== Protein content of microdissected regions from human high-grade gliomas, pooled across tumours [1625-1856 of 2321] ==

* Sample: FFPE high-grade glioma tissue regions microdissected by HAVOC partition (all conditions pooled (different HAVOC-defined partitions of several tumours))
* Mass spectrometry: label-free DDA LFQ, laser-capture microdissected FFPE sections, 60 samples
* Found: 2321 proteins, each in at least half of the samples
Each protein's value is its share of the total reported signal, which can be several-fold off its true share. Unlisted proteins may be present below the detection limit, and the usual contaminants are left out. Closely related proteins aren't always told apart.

FIP1L1 (Pre-mRNA 3'-end-processing factor FIP1): 51 ppm, detected in 50 of 60; RDH11 (Retinol dehydrogenase 11): 51 ppm, detected in 58 of 60; SNW1 (SNW domain-containing protein 1): 51 ppm, detected in 50 of 60; DDX23 (Probable ATP-dependent RNA helicase DDX23): 51 ppm, detected in 59 of 60; ARL1 (ADP-ribosylation factor-like protein 1): 51 ppm; ECI2 (Enoyl-CoA delta isomerase 2): 51 ppm, detected in 41 of 60; THRAP3 (Thyroid hormone receptor-associated protein 3): 51 ppm, detected in 56 of 60; PDLIM3 (PDZ and LIM domain protein 3): 51 ppm, detected in 40 of 60; IST1 (IST1 homolog): 51 ppm, detected in 59 of 60; NDUFA9 (NADH dehydrogenase [ubiquinone] 1 alpha subcomplex subunit 9, mitochondrial): 51 ppm, detected in 54 of 60; THOP1 (Thimet oligopeptidase): 51 ppm, detected in 59 of 60; EIF4E (Eukaryotic translation initiation factor 4E): 51 ppm, detected in 58 of 60; DCX (Neuronal migration protein doublecortin): 51 ppm, detected in 51 of 60; HNRNPLL (Heterogeneous nuclear ribonucleoprotein L-like): 51 ppm, detected in 55 of 60; GSR (Glutathione reductase, mitochondrial): 51 ppm, detected in 58 of 60; PAK1/PAK3 (Serine/threonine-protein kinase PAK 1): 50 ppm, detected in 45 of 60; SYNE1 (Nesprin-1): 50 ppm, detected in 37 of 60; CRAT (Carnitine O-acetyltransferase): 50 ppm, detected in 49 of 60; MOB1A/MOB1B (MOB kinase activator 1A): 50 ppm, detected in 48 of 60; HCFC1 (Host cell factor 1): 50 ppm, detected in 54 of 60.
CDV3 (Protein CDV3 homolog): 50 ppm, detected in 46 of 60; AP1M1 (AP-1 complex subunit mu-1): 50 ppm, detected in 59 of 60; A1BG (Alpha-1B-glycoprotein): 50 ppm; GRSF1 (G-rich sequence factor 1): 50 ppm, detected in 40 of 60; MYO18A (Unconventional myosin-XVIIIa): 50 ppm, detected in 59 of 60; RBM42 (RNA-binding protein 42): 50 ppm, detected in 45 of 60; HEBP1 (Heme-binding protein 1): 50 ppm, detected in 44 of 60; AP1B1 (AP-1 complex subunit beta-1): 49 ppm, detected in 57 of 60; ISOC1 (Isochorismatase domain-containing protein 1): 49 ppm, detected in 54 of 60; LRRC40 (Leucine-rich repeat-containing protein 40): 49 ppm, detected in 59 of 60; ALCAM (CD166 antigen): 49 ppm, detected in 44 of 60; APOD (Apolipoprotein D): 49 ppm, detected in 52 of 60; GSPT2/GSPT1 (Eukaryotic peptide chain release factor GTP-binding subunit ERF3B): 49 ppm, detected in 47 of 60; L3HYPDH (Trans-3-hydroxy-L-proline dehydratase): 49 ppm, detected in 40 of 60; LEMD2 (LEM domain-containing protein 2): 49 ppm, detected in 55 of 60; IGKV1-33/IGKV1D-33 (Immunoglobulin kappa variable 1-33): 49 ppm, detected in 39 of 60; CBX5 (Chromobox protein homolog 5): 49 ppm, detected in 56 of 60; BLMH (Bleomycin hydrolase): 49 ppm, detected in 40 of 60; FCGBP (IgGFc-binding protein): 49 ppm, detected in 53 of 60; SEC24A (Protein transport protein Sec24A): 49 ppm, detected in 47 of 60.
NUDT4 (Diphosphoinositol polyphosphate phosphohydrolase 2): 49 ppm, detected in 57 of 60; SLC25A4 (ADP/ATP translocase 1): 49 ppm, detected in 33 of 60; ITGB1 (Integrin beta-1): 49 ppm, detected in 56 of 60; DCXR (L-xylulose reductase): 49 ppm, detected in 53 of 60; PPM1G (Protein phosphatase 1G): 49 ppm, detected in 49 of 60; CYRIA (CYFIP-related Rac1 interactor A): 49 ppm, detected in 53 of 60; RAB8A (Ras-related protein Rab-8A): 49 ppm, detected in 53 of 60; NIT2 (Omega-amidase NIT2): 49 ppm, detected in 51 of 60; PRKRA (Interferon-inducible double-stranded RNA-dependent protein kinase activator A): 49 ppm, detected in 57 of 60; UFD1 (Ubiquitin recognition factor in ER-associated degradation protein 1): 49 ppm, detected in 40 of 60; MAP1S (Microtubule-associated protein 1S): 49 ppm; NIT1 (Deaminated glutathione amidase): 49 ppm, detected in 59 of 60; CYBB (NADPH oxidase 2): 49 ppm, detected in 43 of 60; VAPA (Vesicle-associated membrane protein-associated protein A): 49 ppm, detected in 54 of 60; LTF (Lactotransferrin): 49 ppm, detected in 57 of 60; PPP1R14B (Protein phosphatase 1 regulatory subunit 14B): 48 ppm, detected in 41 of 60; ACAT2 (Acetyl-CoA acetyltransferase, cytosolic): 48 ppm, detected in 58 of 60; AK4 (Adenylate kinase 4, mitochondrial): 48 ppm, detected in 52 of 60; UBE2K (Ubiquitin-conjugating enzyme E2 K): 48 ppm, detected in 46 of 60; RBP1 (Retinol-binding protein 1): 48 ppm, detected in 47 of 60.
CZIB (CXXC motif containing zinc binding protein): 48 ppm, detected in 43 of 60; SNTB2 (Beta-2-syntrophin): 48 ppm, detected in 58 of 60; BCAM (Basal cell adhesion molecule): 48 ppm, detected in 53 of 60; DAZAP1 (DAZ-associated protein 1): 48 ppm, detected in 54 of 60; DNM3 (Dynamin-3): 48 ppm, detected in 52 of 60; SRCIN1 (SRC kinase signaling inhibitor 1): 48 ppm, detected in 46 of 60; HDGFL2 (Hepatoma-derived growth factor-related protein 2): 48 ppm, detected in 56 of 60; MBOAT7 (Membrane-bound acylglycerophosphatidylinositol O-acyltransferase MBOAT7): 48 ppm, detected in 54 of 60; UPF1 (Regulator of nonsense transcripts 1): 48 ppm; RFTN1 (Raftlin): 48 ppm, detected in 55 of 60; PGAM5 (Serine/threonine-protein phosphatase PGAM5, mitochondrial): 47 ppm, detected in 45 of 60; EPS15L1 (Epidermal growth factor receptor substrate 15-like 1): 47 ppm, detected in 52 of 60; RAB21 (Ras-related protein Rab-21): 47 ppm, detected in 58 of 60; SERPINF1 (Pigment epithelium-derived factor): 47 ppm, detected in 36 of 60; TWF2 (Twinfilin-2): 47 ppm, detected in 45 of 60; GFM1 (Elongation factor G, mitochondrial): 47 ppm, detected in 56 of 60; RSU1 (Ras suppressor protein 1): 47 ppm, detected in 57 of 60; SURF4 (Surfeit locus protein 4): 47 ppm, detected in 47 of 60; PPP2R5D (Serine/threonine-protein phosphatase 2A 56 kDa regulatory subunit delta isoform): 47 ppm, detected in 36 of 60; FKBP3 (Peptidyl-prolyl cis-trans isomerase FKBP3): 47 ppm, detected in 55 of 60.
STAU1 (Double-stranded RNA-binding protein Staufen homolog 1): 47 ppm, detected in 52 of 60; WDR18 (WD repeat-containing protein 18): 47 ppm, detected in 49 of 60; ABLIM1 (Actin-binding LIM protein 1): 47 ppm; DHX30 (ATP-dependent RNA helicase DHX30): 47 ppm, detected in 55 of 60; LYPLA1 (Acyl-protein thioesterase 1): 47 ppm; EIF4G3 (Eukaryotic translation initiation factor 4 gamma 3): 47 ppm, detected in 52 of 60; SH3GLB2 (Endophilin-B2): 47 ppm, detected in 54 of 60; CBX1 (Chromobox protein homolog 1): 47 ppm, detected in 56 of 60; ATP5MK (ATP synthase F(0) complex subunit k, mitochondrial): 47 ppm, detected in 48 of 60; SEPTIN4 (Septin-4): 47 ppm, detected in 47 of 60; TAF15 (TATA-binding protein-associated factor 2N): 46 ppm, detected in 42 of 60; CORO7 (Coronin-7): 46 ppm, detected in 56 of 60; GALM (Galactose mutarotase): 46 ppm, detected in 48 of 60; LSM8 (U6 snRNA-associated Sm-like protein LSm8): 46 ppm, detected in 53 of 60; FAM120C (Constitutive coactivator of PPAR-gamma-like protein 2): 46 ppm, detected in 55 of 60; PARP9 (Protein mono-ADP-ribosyltransferase PARP9): 46 ppm, detected in 59 of 60; FBXO2 (F-box only protein 2): 46 ppm, detected in 40 of 60; BANF1 (Barrier-to-autointegration factor): 46 ppm, detected in 38 of 60; ACOT1/ACOT2 (Acyl-coenzyme A thioesterase 1): 46 ppm, detected in 58 of 60; UQCRQ (Cytochrome b-c1 complex subunit 8): 46 ppm, detected in 53 of 60.
UBXN6 (UBX domain-containing protein 6): 46 ppm, detected in 44 of 60; NSUN2 (RNA cytosine C(5)-methyltransferase NSUN2): 46 ppm, detected in 46 of 60; RPRD1B (Regulation of nuclear pre-mRNA domain-containing protein 1B): 46 ppm, detected in 47 of 60; GLMN (Glomulin): 46 ppm, detected in 49 of 60; SAMM50 (Sorting and assembly machinery component 50 homolog): 46 ppm, detected in 53 of 60; FLNB (Filamin-B): 46 ppm, detected in 50 of 60; SRRT (Serrate RNA effector molecule homolog): 46 ppm; RTRAF (RNA transcription, translation and transport factor protein): 46 ppm, detected in 53 of 60; TBC1D17 (TBC1 domain family member 17): 46 ppm, detected in 39 of 60; SYNJ1 (Synaptojanin-1): 46 ppm, detected in 59 of 60; MAP2K2 (Dual specificity mitogen-activated protein kinase kinase 2): 45 ppm, detected in 50 of 60; RAB18 (Ras-related protein Rab-18): 45 ppm, detected in 59 of 60; SRSF5 (Serine/arginine-rich splicing factor 5): 45 ppm, detected in 47 of 60; ADSS2 (Adenylosuccinate synthetase isozyme 2): 45 ppm, detected in 53 of 60; CARHSP1 (Calcium-regulated heat-stable protein 1): 45 ppm, detected in 48 of 60; AIDA (Axin interactor, dorsalization-associated protein): 45 ppm, detected in 57 of 60; KHDRBS3 (KH domain-containing, RNA-binding, signal transduction-associated protein 3): 45 ppm, detected in 42 of 60; GNS (N-acetylglucosamine-6-sulfatase): 45 ppm, detected in 55 of 60; DCPS (m7GpppX diphosphatase): 45 ppm, detected in 54 of 60; HIBADH (3-hydroxyisobutyrate dehydrogenase, mitochondrial): 44 ppm, detected in 55 of 60.
CSTF2/CSTF2T (Cleavage stimulation factor subunit 2): 44 ppm, detected in 36 of 60; IL1RAP (Interleukin-1 receptor accessory protein): 44 ppm, detected in 36 of 60; PNN (Pinin): 44 ppm, detected in 56 of 60; ACAD8 (Isobutyryl-CoA dehydrogenase, mitochondrial): 44 ppm, detected in 51 of 60; TXNDC12 (Thioredoxin domain-containing protein 12): 44 ppm, detected in 33 of 60; ATL3 (Atlastin-3): 44 ppm, detected in 33 of 60; NUDT5 (ADP-sugar pyrophosphatase): 44 ppm, detected in 55 of 60; TBL3 (Transducin beta-like protein 3): 44 ppm, detected in 47 of 60; COPS5 (COP9 signalosome complex subunit 5): 44 ppm; FAHD2A/FAHD2B (Oxaloacetate tautomerase FAHD2A, mitochondrial): 44 ppm, detected in 58 of 60; IGHV3-72/IGHV3-15 (Immunoglobulin heavy variable 3-72): 44 ppm, detected in 45 of 60; BAG3 (BAG family molecular chaperone regulator 3): 44 ppm, detected in 43 of 60; PLXNB2 (Plexin-B2): 44 ppm, detected in 45 of 60; EIF3J (Eukaryotic translation initiation factor 3 subunit J): 44 ppm; SMAP2 (Stromal membrane-associated protein 2): 44 ppm, detected in 54 of 60; ELMO2 (Engulfment and cell motility protein 2): 44 ppm, detected in 47 of 60; PSMD9 (26S proteasome non-ATPase regulatory subunit 9): 44 ppm, detected in 59 of 60; VWF (von Willebrand factor): 44 ppm, detected in 52 of 60; RIC8A (Chaperone Ric-8A): 44 ppm, detected in 46 of 60; PLGRKT (Plasminogen receptor (KT)): 44 ppm, detected in 49 of 60.
TPD52 (Tumor protein D52): 44 ppm, detected in 37 of 60; RAP1GDS1 (Rap1 GTPase-GDP dissociation stimulator 1): 44 ppm, detected in 46 of 60; SLC44A2 (Choline transporter-like protein 2): 44 ppm, detected in 56 of 60; MLYCD (Malonyl-CoA decarboxylase, mitochondrial): 44 ppm, detected in 44 of 60; SMS (Spermine synthase): 44 ppm, detected in 56 of 60; ATP5MF (ATP synthase F(0) complex subunit f, mitochondrial): 44 ppm, detected in 46 of 60; ITGB4 (Integrin beta-4): 44 ppm, detected in 46 of 60; FAM98B (Protein FAM98B): 43 ppm, detected in 53 of 60; FNTA (Protein farnesyltransferase/geranylgeranyltransferase type-1 subunit alpha): 43 ppm, detected in 43 of 60; COPZ1 (Coatomer subunit zeta-1): 43 ppm, detected in 51 of 60; DTD1 (D-aminoacyl-tRNA deacylase 1): 43 ppm, detected in 57 of 60; YARS2 (Tyrosine--tRNA ligase, mitochondrial): 43 ppm, detected in 38 of 60; LSM14A (Protein LSM14 homolog A): 43 ppm, detected in 55 of 60; MCCC1 (Methylcrotonoyl-CoA carboxylase subunit alpha, mitochondrial): 43 ppm, detected in 56 of 60; PRCP (Lysosomal Pro-X carboxypeptidase): 43 ppm, detected in 49 of 60; EXOC2 (Exocyst complex component 2): 43 ppm, detected in 50 of 60; OPCML (Opioid-binding protein/cell adhesion molecule): 43 ppm, detected in 39 of 60; SCD5 (Stearoyl-CoA desaturase 5): 43 ppm, detected in 49 of 60; CPT2 (Carnitine O-palmitoyltransferase 2, mitochondrial): 43 ppm, detected in 58 of 60; DPP7 (Dipeptidyl peptidase 2): 43 ppm, detected in 52 of 60.
APOA4 (Apolipoprotein A-IV): 43 ppm, detected in 48 of 60; USP10 (Ubiquitin carboxyl-terminal hydrolase 10): 43 ppm, detected in 36 of 60; CMAS (N-acylneuraminate cytidylyltransferase): 43 ppm, detected in 49 of 60; NEO1 (Neogenin): 43 ppm, detected in 32 of 60; EMILIN1 (EMILIN-1): 43 ppm, detected in 39 of 60; COMMD3 (COMM domain-containing protein 3): 43 ppm, detected in 53 of 60; MRPL19 (Large ribosomal subunit protein bL19m): 42 ppm, detected in 56 of 60; UNC45A (Protein unc-45 homolog A): 42 ppm, detected in 49 of 60; PGM2L1 (Glucose 1,6-bisphosphate synthase): 42 ppm, detected in 54 of 60; UGDH (UDP-glucose 6-dehydrogenase): 42 ppm, detected in 56 of 60; NEGR1 (Neuronal growth regulator 1): 42 ppm, detected in 34 of 60; IGFBP7 (Insulin-like growth factor-binding protein 7): 42 ppm, detected in 42 of 60; PIGK (GPI-anchor transamidase): 42 ppm, detected in 58 of 60; LZIC (Protein LZIC): 42 ppm, detected in 46 of 60; SUN2 (SUN domain-containing protein 2): 42 ppm, detected in 45 of 60; POLR2C (DNA-directed RNA polymerase II subunit RPB3): 42 ppm, detected in 54 of 60; EIF3I (Eukaryotic translation initiation factor 3 subunit I): 42 ppm, detected in 56 of 60; C9 (Complement component C9): 42 ppm, detected in 37 of 60; MRE11 (Double-strand break repair protein MRE11): 41 ppm, detected in 51 of 60; AMBP (Protein AMBP): 41 ppm, detected in 50 of 60.
MOGS (Mannosyl-oligosaccharide glucosidase): 41 ppm, detected in 50 of 60; PRKAG1 (5'-AMP-activated protein kinase subunit gamma-1): 41 ppm, detected in 38 of 60; MTSS2 (Protein MTSS 2): 41 ppm, detected in 52 of 60; PPFIA1 (Liprin-alpha-1): 41 ppm, detected in 51 of 60; SEC24C (Protein transport protein Sec24C): 41 ppm, detected in 59 of 60; PHLDB1 (Pleckstrin homology-like domain family B member 1): 41 ppm, detected in 35 of 60; TSC22D4 (TSC22 domain family protein 4): 41 ppm, detected in 52 of 60; UBE4A (Ubiquitin conjugation factor E4 A): 41 ppm, detected in 49 of 60; LAMA5 (Laminin subunit alpha-5): 41 ppm, detected in 52 of 60; CDK5 (Cyclin-dependent kinase 5): 41 ppm, detected in 38 of 60; RRM1 (Ribonucleoside-diphosphate reductase large subunit): 41 ppm, detected in 53 of 60; NOP2 (28S rRNA (cytosine(4447)-C(5))-methyltransferase): 41 ppm, detected in 38 of 60; TOMM34 (Mitochondrial import receptor subunit TOM34): 41 ppm, detected in 48 of 60; HINT2 (Adenosine 5'-monophosphoramidase HINT2): 40 ppm, detected in 38 of 60; ICAM5 (Intercellular adhesion molecule 5): 40 ppm, detected in 37 of 60; PYM1 (Partner of Y14 and mago): 40 ppm, detected in 49 of 60; ATP13A1 (Endoplasmic reticulum transmembrane helix translocase): 40 ppm, detected in 40 of 60; ZPR1 (Zinc finger protein ZPR1): 40 ppm, detected in 55 of 60; VGF (Neurosecretory protein VGF): 40 ppm, detected in 39 of 60; ITGB2 (Integrin beta-2): 40 ppm, detected in 46 of 60.
CC2D1A (Coiled-coil and C2 domain-containing protein 1A): 40 ppm, detected in 49 of 60; SRBD1 (S1 RNA-binding domain-containing protein 1): 40 ppm, detected in 43 of 60; MSH6 (DNA mismatch repair protein Msh6): 40 ppm, detected in 44 of 60; FERMT3 (Fermitin family homolog 3): 40 ppm, detected in 38 of 60; WASL (Actin nucleation-promoting factor WASL): 40 ppm, detected in 56 of 60; OTUD6B (Deubiquitinase OTUD6B): 40 ppm, detected in 36 of 60; RABIF (Guanine nucleotide exchange factor MSS4): 40 ppm, detected in 54 of 60; PPP1CC (Serine/threonine-protein phosphatase PP1-gamma catalytic subunit): 40 ppm, detected in 59 of 60; PRKAR2B (cAMP-dependent protein kinase type II-beta regulatory subunit): 40 ppm, detected in 38 of 60; PPAT (Amidophosphoribosyltransferase): 40 ppm, detected in 55 of 60; ZNF326 (DBIRD complex subunit ZNF326): 40 ppm, detected in 52 of 60; SH3BGRL2 (SH3 domain-binding glutamic acid-rich-like protein 2): 40 ppm, detected in 44 of 60; GPM6B (Neuronal membrane glycoprotein M6-b): 40 ppm, detected in 43 of 60; C8orf82 (UPF0598 protein C8orf82): 40 ppm, detected in 43 of 60; QNG1 (Queuosine 5'-phosphate N-glycosylase/hydrolase): 39 ppm, detected in 47 of 60; MAP6 (Microtubule-associated protein 6): 39 ppm, detected in 52 of 60; NLGN3 (Neuroligin-3): 39 ppm, detected in 41 of 60; SQOR (Sulfide:quinone oxidoreductase, mitochondrial): 39 ppm, detected in 42 of 60; HTRA2 (Serine protease HTRA2, mitochondrial): 39 ppm, detected in 36 of 60; CMBL (Carboxymethylenebutenolidase homolog): 39 ppm, detected in 56 of 60.
PDLIM1 (PDZ and LIM domain protein 1): 39 ppm, detected in 34 of 60; PIP4K2B (Phosphatidylinositol 5-phosphate 4-kinase type-2 beta): 39 ppm, detected in 45 of 60; CTSZ (Cathepsin Z): 39 ppm, detected in 52 of 60; BGN (Biglycan): 39 ppm, detected in 52 of 60; SYNE2 (Nesprin-2): 39 ppm, detected in 56 of 60; CCDC6 (Coiled-coil domain-containing protein 6): 39 ppm, detected in 33 of 60; HSD17B8 ((3R)-3-hydroxyacyl-CoA dehydrogenase): 39 ppm, detected in 38 of 60; TBC1D9B (TBC1 domain family member 9B): 39 ppm, detected in 52 of 60; DDX46 (Probable ATP-dependent RNA helicase DDX46): 39 ppm, detected in 57 of 60; ARFGAP2 (ADP-ribosylation factor GTPase-activating protein 2): 39 ppm, detected in 51 of 60; KIF3C (Kinesin-like protein KIF3C): 39 ppm, detected in 37 of 60; STXBP3 (Syntaxin-binding protein 3): 39 ppm, detected in 58 of 60.